Title: Drosophila melanogaster GEO01111p1 (SkpA) [O77430]

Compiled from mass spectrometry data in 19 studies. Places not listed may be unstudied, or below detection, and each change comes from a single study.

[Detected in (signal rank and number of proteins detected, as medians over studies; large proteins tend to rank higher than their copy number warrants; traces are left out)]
embryo	no. 410 of 1600 (1 study)
flight muscle	no. 710 of 2200 (1 study)
larva	no. 1300 of 5100 (2 studies, 1300 to 1400)
S2 cells	no. 720 of 1400 (1 study)
S2 cells (Drosophila melanogaster with Cricket paralysis virus)	no. 750 of 1400 (1 study)
midgut	no. 1000 of 2400 (1 study)
whole body	no. 1300 of 3100 (3 studies, 760 to 1500)
prepupa	no. 2000 of 6900 (1 study)
head	no. 1900 of 5300 (3 studies, 1600 to 2000)
testis	no. 2300 of 5700 (1 study)
S2R+ cells	no. 2500 of 4200 (1 study)

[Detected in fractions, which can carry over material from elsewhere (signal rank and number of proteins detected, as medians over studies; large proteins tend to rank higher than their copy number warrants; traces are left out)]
embryo, nucleus	no. 540 of 3600 (1 study)

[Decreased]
P. entomophila infection (6 h) vs uninfected, in dissected guts of adult male Drosophila melanogaster: 1.8-fold (n=5)
P. entomophila infection (16 h) vs uninfected, in dissected guts of adult female Drosophila melanogaster: 1.6-fold (n=5)
Fl(2)d knockdown vs lacZ control knockdown, in Drosophila S2R+ cells: 1.6-fold (n=4)

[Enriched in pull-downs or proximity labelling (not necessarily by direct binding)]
Vasa-GFP pull-down vs GFP alone, in anti-GFP pull-downs from ovaries of transgenic Drosophila melanogaster flies: 6.6-fold (n=3)
GFP-Fbxo42 pull-down vs GFP alone, in anti-GFP pull-downs from ovaries of Drosophila melanogaster expressing GFP-tagged proteins: 560-fold (n=2)
hangover-GFP anti-GFP IP vs untagged control anti-GFP IP, in nuclear extracts of Drosophila S2 cells: 7.6-fold (n=3)
dSTING-MiniTurbo pull-down vs EGFP control, in streptavidin pull-downs of biotinylated proteins from Drosophila S2 cells: 2.6-fold (n=6)